GREB1L – GREB1-like protein, Homo sapiens [Q9C091]

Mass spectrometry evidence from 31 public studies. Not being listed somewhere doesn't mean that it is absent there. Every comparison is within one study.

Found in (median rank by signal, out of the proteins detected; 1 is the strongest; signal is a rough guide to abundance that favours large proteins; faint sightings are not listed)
hair shaft  #170 of 440 (1 study)
tonsil  #1300 of 2200 (1 study)
foreskin fibroblasts  #3000 of 9000 (1 study)
stem cell-derived cerebral organoids  #2700 of 5600 (1 study)
BeWo b30 cells  #2500 of 4000 (1 study)
iPSC-derived cardiomyocytes  #3800 of 8600 (2 studies, 3600 to 4000)
A2780 cells  #3700 of 7300 (1 study)
iPSC-derived midbrain progenitor cells  #3600 of 6700 (1 study)
embryoid bodies  #3900 of 7200 (1 study)
Huh7 cells  #4600 of 9800 (3 studies, 4500 to 6400)
iPSC-derived neurons  #4300 of 8200 (2 studies, 2800 to 5800)
embryonic stem cells  #4900 of 9300 (2 studies, 3700 to 6100)
HCT116 cells  #5400 of 11000 (1 study)
LS180 cells  #5500 of 11000 (1 study)
cancer cell lines  #4700 of 7300 (1 study)
Caco-2 cells (Homo sapiens with Severe acute respiratory syndrome coronavirus 2)  #4700 of 7400 (1 study)
Caco-2 cells  #4700 of 7100 (2 studies)
Huh7 cells (Homo sapiens with MERS coronavirus)  #4600 of 6900 (1 study)
HEK293 cells  #6000 of 11000 (1 study)
hESC-derived organoids  #4900 of 7200 (1 study)
1321N1 cells  #6100 of 11000 (1 study)
MDA-MB-468 cells  #7400 of 11000 (1 study)
SK-MEL-28 cells  #7500 of 11000 (1 study)

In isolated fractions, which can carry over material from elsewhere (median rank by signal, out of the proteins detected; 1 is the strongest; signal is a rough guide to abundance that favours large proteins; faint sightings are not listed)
MCF-12F cells, mitochondria  #410 of 2100 (1 study)
T47D cells, mitochondria  #430 of 2100 (1 study)
angular gyrus, sarkosyl-insoluble fraction  #900 of 7500 (1 study)
MDA-MB-231 cells, mitochondria  #480 of 2100 (1 study)

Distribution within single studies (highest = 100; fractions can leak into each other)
HCC1937 cells 100, HCC70 cells 90, HCC1569 cells 69, MCF7 cells 69, down to HCC1954 cells 32
HCC1419 cells 100, MCF7 cells 49, SUM149PT cells 36, HCC38 cells 34, down to T47D cells 22
embryoid bodies 100, foreskin fibroblasts 59, embryonic stem cells 41
embryoid bodies 100, foreskin fibroblasts 53, embryonic stem cells 36

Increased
embryoid bodies differentiated from human hi12 iPSCs vs human hi12 induced pluripotent stem cells; embryoid bodies vs iPSCs: 14× (n=3)
embryoid bodies differentiated from human H9 embryonic stem cells vs human H9 embryonic stem cells; embryoid body differentiation vs undifferentiated stem cells: 2.4× (n=3)
embryoid bodies differentiated from human HS980 embryonic stem cells vs human HS980 embryonic stem cells; embryoid body differentiation vs undifferentiated stem cells: 2.7× (n=3)
human hiPSC-derived Ngn2-induced neurons vs human hiPSCs; Ngn2-induced neurons (18 days) vs hiPSCs: 8.3× (n=2)
H9 human embryonic stem cells differentiating into induced neurons by NGN2 induction; day 1 vs day 0 of neuronal differentiation: 2.9× (n=2)
H9 human embryonic stem cells differentiating into induced neurons by NGN2 induction; day 2 vs day 0 of neuronal differentiation: 7.7× (n=2)
H9 human embryonic stem cells differentiating into induced neurons by NGN2 induction; day 4 vs day 0 of neuronal differentiation: 18× (n=2)
H9 human embryonic stem cells differentiating into induced neurons by NGN2 induction; day 6 vs day 0 of neuronal differentiation: 21× (n=2); this study has 3 more such comparisons
human iPSC-derived cells carrying doxycycline-inducible NGN2, cultured feeder-free; day 7 of neuronal induction vs undifferentiated iPSCs: quantified only in Day 7 neurons (n=3)
human iPSC-derived cells carrying doxycycline-inducible NGN2, cultured feeder-free; day 14 of neuronal induction vs undifferentiated iPSCs: quantified only in Day 14 neurons (n=3)
human Ff-I01 iPSCs differentiated into hepatocyte-like cells in 2D culture; day 11 of differentiation vs day 0 iPSCs: 2.7× (n=3)
human Ff-I01 iPSCs differentiated into hepatocyte-like cells in 2D culture; day 13 of differentiation vs day 0 iPSCs: 2.3× (n=3)
human JMSU1 bladder cancer cells; erdafitinib-resistant vs parental: 1.6× (n=3)
human pluripotent stem cells differentiating into cerebral organoids; 1 day vs 0 min of differentiation: 1.6× (n=4)
human pluripotent stem cells differentiating into cerebral organoids; 4 days vs 0 min of differentiation: 1.8× (n=4)

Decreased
human neural stem cells differentiated in culture for 14 days vs human neural stem cells in culture; 14 days of differentiation (PBS) vs undifferentiated: 1.7× (n=3)
human HEK cells with inducible His-tagged AFG3L2; doxycycline-induced AFG3L2 E408Q vs uninduced (DMSO): 1.6× (n=5)
human HEK cells with inducible His-tagged SPG7; doxycycline-induced SPG7 E409Q vs uninduced (DMSO): 2.5× (n=5)
human Huh7 hepatoma cells; 10 mM FAC with copper vs untreated: 1.6× (n=4)
human iPSC-derived cardiomyocytes; day 60 vs day 5 of maturation, cTnC D65A mutant: quantified only in D65A day 5 (n=3)
human KOLF2.1J iPSCs differentiated into neurons in culture; day 21 of neuronal differentiation vs undifferentiated iPSCs: 1.9× (n=5)
human KOLF2.1J iPSCs differentiated into neurons in culture; day 28 of neuronal differentiation vs undifferentiated iPSCs: 4× (n=5)

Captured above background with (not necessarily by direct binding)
streptavidin pull-downs of biotinylated proteins from human HEK293T cells expressing miniTurbo fusions; MAFG miniTurbo pull-down (DMSO) vs NLS-miniTurbo control: quantified only in MAFG DMSO (n=2)
streptavidin pull-downs of biotinylated proteins from human HEK293T cells expressing miniTurbo fusions; ZNF746 miniTurbo pull-down (DMSO) vs NLS-miniTurbo control: quantified only in ZNF746 DMSO (n=3)

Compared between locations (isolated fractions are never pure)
Homo sapiens; foreskin fibroblasts vs H9 embryonic stem cells: 1.5× higher (n=3)
Homo sapiens HEK293F cells; nuclear fraction vs cytoplasmic fraction: 6.1× higher (n=4)

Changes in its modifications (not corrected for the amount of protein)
S1095 phosphorylation (Q9C091): human pluripotent stem cells differentiating into cerebral organoids; 1 day vs 0 min of differentiation: 2.4× higher (n=4)
S1095 phosphorylation (Q9C091): human pluripotent stem cells differentiating into cerebral organoids; 4 days vs 0 min of differentiation: 2.7× higher (n=4)